**Tryptophylglycine**

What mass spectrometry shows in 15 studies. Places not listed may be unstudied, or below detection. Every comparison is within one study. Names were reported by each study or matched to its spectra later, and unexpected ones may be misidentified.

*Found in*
cecal contents (Mus musculus)  3 studies
skeletal muscle (Bos taurus)  2 studies
feces (Homo sapiens)  2 studies
colon contents (Mus musculus)  2 studies
MDCK cells (Canis lupus familiaris)  1 study
blood plasma (Homo sapiens)  1 study
blood serum (Homo sapiens)  1 study
liver (Homo sapiens)  1 study
fallopian tube epithelial cells (Homo sapiens)  1 study
ovarian cancer cells (Homo sapiens)  1 study
cecal contents (Mus musculus with Clostridioides difficile)  1 study
feces (Mus musculus)  1 study
cecum (Mus musculus with Escherichia coli)  1 study
cecum (Mus musculus)  1 study
cultured kidney cells (Mus musculus)  1 study
colon mucosa (Mus musculus)  1 study
stomach contents (Mus musculus)  1 study
proximal small intestine contents (Mus musculus)  1 study
mid small intestine contents (Mus musculus)  1 study
distal small intestine contents (Mus musculus)  1 study
feces (microbial community with Homo sapiens)  1 study

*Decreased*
amoxicillin vs vehicle — luminal contents of the cecum of C57BL/6 mice — 2.6-fold (n=6)
Exoc5 knockdown vs control — canine MDCK kidney cells — 1.6-fold (n=6)
grass-fed (pasture-finished) vs grain-fed — longissimus dorsi muscle (ribeye) of Black Angus cattle — 4.9-fold (n=8)